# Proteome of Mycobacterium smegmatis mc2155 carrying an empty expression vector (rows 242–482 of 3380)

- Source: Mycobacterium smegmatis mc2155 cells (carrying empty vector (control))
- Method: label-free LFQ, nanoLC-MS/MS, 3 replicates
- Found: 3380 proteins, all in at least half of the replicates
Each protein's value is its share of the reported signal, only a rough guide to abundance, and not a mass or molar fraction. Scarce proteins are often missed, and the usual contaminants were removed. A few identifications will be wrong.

mabA (3-oxoacyl-[acyl-carrier-protein] reductase MabA) [P71534]: 0.086%; mpa (Proteasome-associated ATPase) [A0QZ54]: 0.086%; mutB (Methylmalonyl-CoA mutase large subunit mutB) [I7G1C7]: 0.086%; purH (Bifunctional purine biosynthesis protein PurH) [I7GFE4]: 0.086%; gltX (Glutamate--tRNA ligase) [A0QUY7]: 0.084%; MSMEI_6117 (KanY protein) [I7FUI2]: 0.084%; MSMEG_0688 (Aspartate aminotransferase) [A0QQA8]: 0.084%; MSMEI_5386 (Succinate semialdehyde dehydrogenase) [I7G7Z8]: 0.084%; ksgA (Ribosomal RNA small subunit methyltransferase A) [I7FK81]: 0.084%; MSMEI_2375 (UPF0109 protein MSMEI_2375) [I7FJ98]: 0.084%; rpmG1 (Large ribosomal subunit protein bL33A) [A0QS39]: 0.084%; MSMEI_4153 (Long-chain fatty-acid-CoA ligase) [I7FGR5]: 0.084%; ftsH (ATP-dependent zinc metalloprotease FtsH) [I7GG40]: 0.083%; MSMEI_4788 (Glycogen phosphorylase) [I7GD56]: 0.081%; sdhB (Succinate dehydrogenase iron-sulfur protein subunit SdhB) [I7G4J1]: 0.081%; MSMEI_3534 (Short-chain dehydrogenase/reductase SDR) [I7G384]: 0.08%; guaA (GMP synthase [glutamine-hydrolyzing]) [I7G610]: 0.079%; aspS (Aspartate--tRNA(Asp/Asn) ligase) [A0QWN3]: 0.079%; MSMEI_0623 (ABC transporter ATP-binding protein) [I7G3N5]: 0.079%; prs (Ribose-phosphate pyrophosphokinase) [I7FK71]: 0.079%; MSMEG_2407 (Aldo-keto reductase MSMEG_2407/MSMEI_2346) [A0QV09]: 0.079%; MSMEI_0535 (Aliphatic sulfonates family ABC transporter, periplasmic ligand-binding protein) [I7G200]: 0.078%; sppA (Putative protease IV Sppa) [I7FGE4]: 0.078%; glpX (Fructose-1,6-bisphosphatase) [A0R2U7]: 0.078%; echA6 (Enoyl-CoA hydratase/isomerase) [I7GFK5]: 0.078%; MSMEI_1477 (Luciferase-like domain-containing protein) [I7F8R4]: 0.078%; MSMEG_2081 (Putative acyl-CoA dehydrogenase) [A0QU54]: 0.077%; ndh (Membrane NADH dehydrogenase NdhA) [I7GBR7]: 0.077%.
fadA2 (Putative acetyl-COA acyltransferase Fada2 (3-ketoacyl-COA thiolase) (Beta-ketothiolase)) [I7FW74]: 0.077%; cmaA1 (Mycolic acid synthase UmaA) [I7F857]: 0.077%; bpa (Bacterial proteasome activator) [A0R5Z0]: 0.077%; ffh (Signal recognition particle protein) [I7G001]: 0.077%; lsr2 (Protein lsr2) [I7GA06]: 0.076%; purB (Adenylosuccinate lyase) [I7GFT0]: 0.076%; mtrA (DNA-binding response regulator MtrA) [A0QTK2]: 0.076%; MSMEI_3153 (Extracellular solute-binding protein family 3) [I7G1H4]: 0.076%; MSMEI_1672 (Periplasmic binding protein/LacI transcriptional regulator) [I7G686]: 0.075%; MSMEI_5061 (Beta-Ig-H3/fasciclin) [I7FJJ8]: 0.075%; MSMEI_4928 (Malate dehydrogenase (Oxaloacetate decarboxylating)) [I7G6R7]: 0.075%; MSMEI_1303 (MaoC-like dehydratase) [I7FXZ1]: 0.074%; rpmF (Large ribosomal subunit protein bL32) [A0R3I9]: 0.074%; sugC (Sugar-transport ATP-binding protein ABC transporter sugC) [I7FJ82]: 0.074%; MSMEI_0685 (Luciferase-like monooxygenase superfamily) [I7F6E6]: 0.074%; MSMEI_2046 (Peptidase S58 DmpA (D-aminopeptidase)) [I7FZD1]: 0.074%; MSMEI_0516 (Acyl-CoA dehydrogenase) [I7FWJ6]: 0.073%; MSMEI_0673 (Putative iron-sulfur-binding reductase) [I7FE09]: 0.073%; MSMEI_2075 (phosphoenolpyruvate--glycerone phosphotransferase) [I7G5S2]: 0.073%; efp (Elongation factor P) [A0QWR4]: 0.073%; pat (Aromatic amino acid aminotransferase) [A0R5X8]: 0.072%; MSMEG_1603 (Uncharacterized oxidoreductase MSMEG_1603/MSMEI_1564) [A0QSU4]: 0.072%; valS (Valine--tRNA ligase) [I7G5N8]: 0.071%; lysS (Lysine--tRNA ligase) [A0R577]: 0.071%; hemD (Uroporphyrinogen-III synthase) [A0QR19]: 0.071%; ndk (Nucleoside diphosphate kinase) [O85501]: 0.071%; sodC (Superoxide dismutase) [I7G2H6]: 0.071%; nrdH (Glutaredoxin electron transport component of NRDEF (Glutaredoxin-like protein) NrdH) [I7G7S6]: 0.071%.
gnd (6-phosphogluconate dehydrogenase, decarboxylating) [I7FEW5]: 0.071%; grpE (Protein GrpE) [I7FE35]: 0.07%; leuA (2-isopropylmalate synthase) [I7GGA0]: 0.07%; gatA (Glutamyl-tRNA(Gln) amidotransferase subunit A) [I7FB57]: 0.069%; trpC (Indole-3-glycerol phosphate synthase) [A0QX95]: 0.069%; MSMEG_4313 (Glyoxalase/bleomycin resistance protein/dioxygenase) [A0R0A1]: 0.069%; guaB1 (GMP reductase) [A0QYE8]: 0.069%; MSMEG_2408 (Aldo-keto reductase MSMEG_2408/MSMEI_2347) [A0QV10]: 0.068%; MSMEI_1981 (Short-chain dehydrogenase/reductase SDR) [I7FZ99]: 0.068%; MSMEI_1644 (Primosomal protein) [I7G4K7]: 0.068%; MSMEG_0919 (HBHA-like protein) [Q3I5Q7]: 0.067%; MSMEG_6142 (UDP-glucose 4-epimerase) [A0R5C5]: 0.067%; desA2 (Acyl-acyl-carrier protein desaturase DesA2) [I7GF12]: 0.067%; MSMEI_4364 (Acyl-CoA oxidase) [I7GDI9]: 0.067%; MSMEI_1908 (IF2 family translation initiation factor) [I7FA18]: 0.067%; priA (Phosphoribosyl isomerase A) [I7G8S0]: 0.066%; MSMEG_1165 (Nucleotide-binding protein MSMEG_1165) [A0QRM0]: 0.066%; hisS (Histidine--tRNA ligase) [I7G840]: 0.066%; garA (Glycogen accumulation regulator GarA) [A0QYG2]: 0.065%; MSMEG_1642 (ABC transporter, ATP-binding protein) [A0QSY1]: 0.065%; mftD (Pre-mycofactocin synthase) [A0QSB9]: 0.065%; MSMEI_4087 (Methionine synthase (5-methyltetrahydrofolate--homocysteine methyltransferase) (Methionine synthase, vitamin-B12 dependent) (MS)) [I7FGK2]: 0.065%; thrS (Threonine--tRNA ligase) [A0QWG2]: 0.064%; MSMEI_0624 (Oligopeptide/dipeptide ABC transporter, ATPase subunit) [I7F683]: 0.064%; MSMEI_3870 (L-lactate 2-monooxygenase) [I7FNP4]: 0.064%; MSMEI_1641 (Flavin-containing monooxygenase FMO) [I7FGZ2]: 0.064%; prfB (Peptide chain release factor 2) [A0QU58]: 0.063%; mmpL3 (Trehalose monomycolate exporter MmpL3) [A0QP27]: 0.063%.
MSMEI_4605 (Short-chain dehydrogenase/reductase SDR) [I7GCS8]: 0.063%; MSMEI_1664 (ABC transporter sugar-binding protein) [I7G4N0]: 0.063%; bphI-2 (4-hydroxy-2-oxovalerate aldolase 2) [A0R4S6]: 0.062%; fbpB (Diacylglycerol acyltransferase/mycolyltransferase Ag85B) [A0QU51]: 0.062%; MSMEI_1016 (ABC transporter ATP-binding protein) [I7G2W8]: 0.062%; MSMEG_4535 (Trehalase) [A0R0W9]: 0.062%; adhE2 (Zinc-dependent alcohol dehydrogenase AdhE2) [I7GBX4]: 0.062%; MSMEG_1574 (Glutamate decarboxylase) [A0QSR5]: 0.062%; MSMEI_1596 (Nitroreductase) [I7G631]: 0.062%; secA2 (Protein translocase subunit SecA 2) [A0QYG9]: 0.062%; MSMEG_4301 (Acyl-CoA synthase) [A0R090]: 0.062%; hisD (Histidinol dehydrogenase) [I7G1F3]: 0.062%; MSMEG_1937 (Molybdopterin biosynthesis protein MoeB) [A0QTR5]: 0.062%; MSMEG_6410 (Putative Rieske 2Fe-2S iron-sulfur protein MSMEG_6410/MSMEI_6242) [A0R635]: 0.061%; MSMEI_2251 (Cyclohexanone monooxygenase) [I7G670]: 0.061%; MSMEI_1892 (ATP-binding protein) [I7G6W0]: 0.061%; MSMEI_4420 (Sulfate-binding lipoprotein SubI) [I7GDP2]: 0.061%; rbpA (RNA polymerase-binding protein RbpA) [A0QZ11]: 0.061%; zwf (Glucose-6-phosphate 1-dehydrogenase) [I7G198]: 0.061%; MSMEI_5711 (Histidine triad (HIT) protein) [I7GF02]: 0.061%; trxB (Thioredoxin reductase) [I7FW12]: 0.061%; MSMEI_1479 (histidine kinase) [I7FYC4]: 0.06%; MSMEI_0106 (NAD(P) transhydrogenase alpha subunit) [I7FCH0]: 0.06%; rsfB (Anti-sigma factor antagonist) [I7GFG2]: 0.06%; MSMEI_0310 (Conserved membrane protein) [I7G1K3]: 0.06%; mhpF (Acetaldehyde dehydrogenase 2) [A0R4S7]: 0.06%; dnaJ2 (Chaperone protein DnaJ) [I7GCC0]: 0.06%; MSMEI_3172 (DoxX) [I7FDP6]: 0.06%.
thiD (Phosphomethylpyrimidine kinase) [I7G2G7]: 0.059%; ileS (Isoleucine--tRNA ligase) [I7G8M8]: 0.059%; MSMEI_5569 (Acetyl-CoA acyltransferase/thiolase) [I7GFN6]: 0.059%; MSMEI_4566 (Ribose-5-phosphate isomerase B) [I7FQK1]: 0.059%; MSMEI_3575 (LysM domain protein) [I7FMU4]: 0.058%; MSMEI_1028 (Pyridoxamine 5-phosphate oxidase-related FMN-binding protein) [I7FF63]: 0.058%; csd (Cysteine desulfurase) [I7FDC2]: 0.058%; MSMEG_1665 (Aldehyde dehydrogenase (NAD) family protein) [A0QT04]: 0.057%; purA (Adenylosuccinate synthetase) [A0QQH7]: 0.057%; MSMEI_5049 (Short-chain dehydrogenase/reductase SDR) [I7FRR6]: 0.057%; fadE5 (Broad-specificity linear acyl-CoA dehydrogenase FadE5) [Q3L887]: 0.057%; ideR (Iron-dependent repressor ideR) [I7G7B5]: 0.057%; pyrE (Orotate phosphoribosyltransferase) [I7GB03]: 0.056%; cspB (Cold shock-like protein B CspB) [I7FL10]: 0.056%; MSMEI_0232 (O-acetylhomoserine/O-acetylserine sulfhydrylase) [I7FCS7]: 0.056%; trx-2 (Thioredoxin) [I7G8J4]: 0.056%; trpB (Tryptophan synthase beta chain) [I7G1G4]: 0.056%; gltD (Glutamate synthase, NADH/NADPH, small subunit) [I7GGG3]: 0.056%; xylB (Xylulose kinase) [I7G1I7]: 0.055%; cysS (Cysteine--tRNA ligase) [A0R558]: 0.055%; ispG (4-hydroxy-3-methylbut-2-en-1-yl diphosphate synthase (flavodoxin)) [I7G6W8]: 0.055%; dnaE1 (DNA-directed DNA polymerase) [I7FDH2]: 0.055%; galU (Putative UTP--glucose-1-phosphate uridylyltransferase) [I7G7R7]: 0.055%; serS (Serine--tRNA ligase) [A0R638]: 0.055%; purC (Phosphoribosylaminoimidazole-succinocarboxamide synthase) [A0R4I0]: 0.055%; MSMEI_4849 (Isochorismatase hydrolase) [I7FR90]: 0.055%; MSMEI_4202 (Methyltransferase type 11) [I7GD84]: 0.055%; gdh (NAD-specific glutamate dehydrogenase) [A0R1C2]: 0.055%.
MSMEG_4742 (Clavaldehyde dehydrogenase) [A0R1G3]: 0.055%; clpB (Chaperone protein ClpB) [I7G296]: 0.054%; MSMEI_1481 (SPFH domain / Band 7 family protein) [I7G5T8]: 0.054%; chdC (Coproheme decarboxylase) [A0QW25]: 0.054%; MSMEG_6761 (Glycerol-3-phosphate dehydrogenase) [A0R730]: 0.054%; MSMEI_1506 (Aldehyde dehydrogenase (NAD+)) [I7G5V6]: 0.054%; MSMEI_0037 (FHA domain containing protein) [I7F4F0]: 0.053%; mpg1 (Nucleotidyl transferase) [I7G505]: 0.053%; MSMEI_3535 (Putative luciferase-like oxidoreductase) [I7FMR4]: 0.053%; MSMEI_5564 (Luciferase-like protein) [I7GFN4]: 0.053%; metB (Cystathionine gamma-synthase) [I7GDT7]: 0.052%; purQ (Phosphoribosylformylglycinamidine synthase subunit PurQ) [I7FTA1]: 0.052%; MSMEG_4396 (Isochorismatase hydrolase) [A0R0I3]: 0.052%; pheS (Phenylalanine--tRNA ligase alpha subunit) [I7FN65]: 0.052%; MSMEI_5183 (dUTPase) [I7G7C4]: 0.052%; aroC (Chorismate synthase) [A0QWQ9]: 0.052%; folD (Bifunctional protein FolD) [A0QSY5]: 0.051%; ppm1 (Polyprenol monophosphomannose synthase) [A0QZ12]: 0.051%; eccA1 (ESX-1 secretion system protein EccA1) [A0QNI9]: 0.051%; ychF (Ribosome-binding ATPase YchF) [I7GEZ2]: 0.051%; MSMEI_0725 (Luciferase-like domain-containing protein) [I7F6J0]: 0.051%; cynT (Carbonic anhydrase) [A0R566]: 0.051%; MSMEI_5360 (Magnesium chelatase subunit ChlI) [I7GEA6]: 0.05%; ahpD (Alkyl hydroperoxide reductase AhpD) [Q50441]: 0.05%; atpC (ATP synthase epsilon chain) [A0R1Z9]: 0.05%; ppk (Polyphosphate kinase) [I7G832]: 0.05%; MSMEI_1640 (Endoribonuclease L-PSP) [I7FYL2]: 0.05%; rmlB (RmlB) [I7F5J3]: 0.049%.
MSMEI_6299 (FAD dependent oxidoreductase) [I7FN36]: 0.049%; MSMEI_2729 (Phospho-2-dehydro-3-deoxyheptonate aldolase) [I7G0N8]: 0.049%; MSMEI_2715 (Methionine-R-sulfoxide reductase) [I7FK99]: 0.049%; fadB2 (3-hydroxybutyryl-CoA dehydrogenase FadB2) [I7F734]: 0.048%; hflX (GTPase HflX) [I7G0K1]: 0.048%; MSMEI_2532 (Asparagine synthase, glutamine-hydrolyzing) [I7FBU9]: 0.048%; MSMEI_0924 (UPF0336 protein MSMEI_0924) [I7G4G7]: 0.048%; ctaC (Transmembrane cytochrome C oxidase (Subunit II) ctaC (Transmembrane cytochrome C oxidase subunit II ctaC)) [I7GD63]: 0.048%; lpdA (Pyridine nucleotide-disulfide oxidoreductase dimerization region) [I7FYQ2]: 0.048%; fadD6 (Fatty-acid-CoA ligase FadD6) [I7GER0]: 0.048%; nadA (Quinolinate synthase) [A0QX75]: 0.048%; MSMEI_2623 (Antibiotic biosynthesis monooxygenase) [I7G754]: 0.048%; sodB (Superoxide dismutase) [I7GGK9]: 0.048%; uvrA (UvrABC system protein A) [I7GC70]: 0.048%; purK (N5-carboxyaminoimidazole ribonucleotide synthase) [A0QTF2]: 0.048%; ppa (Inorganic pyrophosphatase) [A0R597]: 0.048%; deaD (ATP-dependent RNA helicase DeaD) [I7GEM9]: 0.048%; mfd (Transcription-repair-coupling factor) [I7G7M2]: 0.048%; dop (Pup deamidase/depupylase) [A0QZ49]: 0.047%; ppc (Phosphoenolpyruvate carboxylase) [A0QWX4]: 0.047%; MSMEI_5064 (Acetyl-CoA acetyltransferase) [I7FRS8]: 0.047%; argF (Ornithine carbamoyltransferase) [A0QYS8]: 0.047%; infA (Translation initiation factor IF-1) [A0QSL3]: 0.047%; leuD (3-isopropylmalate dehydratase small subunit) [I7G6E6]: 0.047%; proC (Pyrroline-5-carboxylate reductase) [I7F763]: 0.047%; MSMEI_2043 (Cell division ATP-binding protein FtsE) [I7G778]: 0.047%; MSMEI_2468 (Glycerate kinase) [I7G6S9]: 0.047%; ercc3 (Type III restriction enzyme, res subunit) [I7FL21]: 0.046%.
purM (Phosphoribosylformylglycinamidine cyclo-ligase) [I7GFR3]: 0.046%; MSMEI_4633 (Bacterioferritin comigratory protein) [I7G5Y4]: 0.046%; cysC (Multifunctional fusion protein) [I7FIV7]: 0.046%; esxB (ESAT-6-like protein EsxB) [A0QNJ5]: 0.046%; clpX (ATP-dependent Clp protease ATP-binding subunit ClpX) [A0R196]: 0.046%; MSMEI_3533 (Fibronectin-attachment family protein) [I7GA27]: 0.046%; ilvH (Acetolactate synthase small subunit) [A0QUX7]: 0.046%; dapA (4-hydroxy-tetrahydrodipicolinate synthase) [I7G0H6]: 0.045%; ppiB (Peptidyl-prolyl cis-trans isomerase) [I7GA66]: 0.045%; MSMEI_0531 (Methyltransferase type 11) [I7FWK6]: 0.045%; lysA (Diaminopimelate decarboxylase) [Q9X5M1]: 0.045%; MSMEI_0004 (6-phosphogluconate dehydrogenase) [I7G2B0]: 0.045%; glgX (Glycogen debranching enzyme GlgX) [I7GFV2]: 0.045%; metG (Methionine--tRNA ligase) [I7FSA8]: 0.044%; MSMEI_2983 (Lipase LipH) [I7G175]: 0.044%; mrp (Iron-sulfur cluster carrier protein) [I7FJ93]: 0.044%; MSMEI_4592 (Enoyl-CoA hydratase/isomerase) [I7FQM2]: 0.044%; MSMEI_4961 (Cytokinin riboside 5-monophosphate phosphoribohydrolase) [I7FJB1]: 0.044%; dprE2 (Decaprenylphosphoryl-2-keto-beta-D-erythro-pentose reductase) [A0R610]: 0.044%; MSMEI_1315 (Bbc-1) [I7FFZ0]: 0.044%; katG2 (Catalase-peroxidase 2) [A0QXX7]: 0.044%; hemL (Glutamate-1-semialdehyde 2,1-aminomutase) [A0QR33]: 0.044%; MSMEG_1770 (CsbD-like domain-containing protein) [A0QTA4]: 0.043%; MSMEI_5530 (Glyoxalase/bleomycin resistance protein/dioxygenase) [I7FL00]: 0.043%; MSMEI_1907 (CsbD-like protein) [I7G6X8]: 0.043%; MSMEI_0098 (Acyl-CoA dehydrogenase FadE2) [I7F4L8]: 0.043%; MSMEG_0754 (DUF3151 domain-containing protein) [A0QQH2]: 0.043%; trpD (Anthranilate phosphoribosyltransferase) [A0R048]: 0.043%.
serC (Phosphoserine aminotransferase) [I7GFM2]: 0.043%; MSMEI_0405 (Flavin reductase-like, FMN-binding protein) [I7G1T4]: 0.042%; MSMEI_0857 (Short-chain dehydrogenase/reductase SDR) [I7FX58]: 0.042%; rpoZ (DNA-directed RNA polymerase subunit omega) [A0QWT1]: 0.042%; pup (Prokaryotic ubiquitin-like protein Pup) [A0QZ48]: 0.042%; MSMEI_4186 (Conserved transmembrane protein) [I7FPJ5]: 0.042%; MSMEI_0076 (Uncharacterized protein) [I7FCE3]: 0.042%; opcA (Oxppcycle protein OpcA) [I7G8F6]: 0.042%; serB2 (Putative phosphoserine phosphatase serB2) [I7FXH2]: 0.042%; prcA (Proteasome subunit alpha) [A0QZ46]: 0.042%; MSMEI_6418 (5,10-methylenetetrahydrofolate reductase) [I7GGK1]: 0.042%; carA (Carbamoyl-phosphate synthase small chain) [I7G8A7]: 0.042%; glmM (Phosphoglucosamine mutase) [A0QSQ1]: 0.041%; MSMEI_6572 (MaoC-like dehydratase) [I7FVN2]: 0.041%; fabD (Malonyl CoA-acyl carrier protein transacylase) [A0R0B2]: 0.041%; MSMEI_1673 (Ribulokinase) [I7F995]: 0.041%; MSMEI_5730 (Uncharacterized protein) [I7GFU6]: 0.041%.